== Interaction partners of endogenous SRRM2 S1444P in human HEK293T cells: mutant SRRM2-mVenus versus mVenus-alone GFP-nanobody pull-downs ==

SRRM2 scaffolds nuclear speckles and is a core component of the splicing machinery. The S1444P substitution was found in a family with dominantly inherited multisystem proteinopathy, a degenerative disorder of nerve, muscle and bone. In this experiment the substitution was engineered into the endogenous, mVenus-tagged SRRM2 gene of HEK293T cells. The mutant protein was pulled down with a GFP nanobody and compared with pull-downs from cells expressing mVenus alone.

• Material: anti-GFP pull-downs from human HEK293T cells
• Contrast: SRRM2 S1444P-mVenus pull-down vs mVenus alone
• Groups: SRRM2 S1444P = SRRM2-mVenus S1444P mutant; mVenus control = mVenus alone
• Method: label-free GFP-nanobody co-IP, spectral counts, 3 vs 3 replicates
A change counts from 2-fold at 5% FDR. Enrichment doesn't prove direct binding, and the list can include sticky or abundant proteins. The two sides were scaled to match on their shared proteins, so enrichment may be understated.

Of 814 proteins compared, 13 were enriched.

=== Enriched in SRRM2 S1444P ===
SRRM2 (Serine/arginine repetitive matrix protein 2): 17×, 3/3 agree; DHX35 (Probable ATP-dependent RNA helicase DHX35): 9.2×, 3/3 agree; NAT10 (RNA cytidine acetyltransferase): 9.1×, 3/3 agree; PRP4K (Serine/threonine-protein kinase PRP4 homolog): 7.9×, 3/3 agree; CPSF1 (Cleavage and polyadenylation specificity factor subunit 1): 7.8×, 3/3 agree; GPATCH1 (G patch domain-containing protein 1): 5.7×, 3/3 agree; RBBP6 (E3 ubiquitin-protein ligase RBBP6): 4.9×, 3/3 agree; LUC7L2 (Putative RNA-binding protein Luc7-like 2): 3.2×, 3/3 agree; TAF2 (Transcription initiation factor TFIID subunit 2): 2.6×, 3/3 agree.

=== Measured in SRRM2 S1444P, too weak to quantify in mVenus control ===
RBM15 (RNA-binding protein 15): 3/3 replicates; SRRM1 (Serine/arginine repetitive matrix protein 1): 3/3 replicates; DDX56 (Probable ATP-dependent RNA helicase DDX56): 3/3 replicates; MAGOH (Protein mago nashi homolog): 3/3 replicates.

The mutant bait still co-purifies with splicing and speckle proteins such as SRRM1, PRP4K, LUC7L2, GPATCH1, RBM15 and MAGOH. SAP18, the partner of ACIN1 in the ASAP complex, does not reach enrichment here. The nucleolar RNA-processing enzymes NAT10 and DDX56 also appear among the enriched proteins.